# C49C8.5 – Fibrinogen C-terminal domain-containing protein, Caenorhabditis elegans [Q18705]

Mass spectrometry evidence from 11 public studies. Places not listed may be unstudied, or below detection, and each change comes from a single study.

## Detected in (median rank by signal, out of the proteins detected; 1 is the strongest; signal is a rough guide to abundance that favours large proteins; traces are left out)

- intestine [no. 990 of 2100 (1 study)]
- whole organism [no. 1700 of 4300 (2 studies, 1400 to 1900)]
- whole body [no. 3000 of 5100 (4 studies, 2000 to 3500)]
- whole animal [no. 4000 of 6000 (1 study)]

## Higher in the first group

- UV-B (60 mJ/cm2, 6 h) vs mock treatment, in whole L1 larvae of Caenorhabditis elegans (wild type N2): 2.7-fold (n=5)
- UV-B (60 mJ/cm2, 6 h) vs mock treatment, in whole L1 larvae of Caenorhabditis elegans lin-52(n771) mutants: 2.3-fold (n=5)
- day 6 vs day 0, wild type, in insoluble protein aggregates from Caenorhabditis elegans: quantified only in wt D6 (n=3)
- day 5 vs day 1 of adulthood, wild type, in whole adult C. elegans worms: 1.7-fold (n=4)
- day 15 vs day 1 of adulthood, wild type, in whole adult C. elegans worms: 1.7-fold (n=4)
- vhl-1(ok161) mutant vs wild type, in young adult Caenorhabditis elegans worms: 5.5-fold (n=3)

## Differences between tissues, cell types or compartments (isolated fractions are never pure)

- gonad vs intestine, single-worm tissue, in Caenorhabditis elegans: quantified only in intestine, 1 worm (n=6)
- gonad vs intestine, tissue pooled from five worms, in Caenorhabditis elegans: quantified only in intestine, 5 worms (n=4)
- gonad vs intestine, in Caenorhabditis elegans: quantified only in intestine (n=3)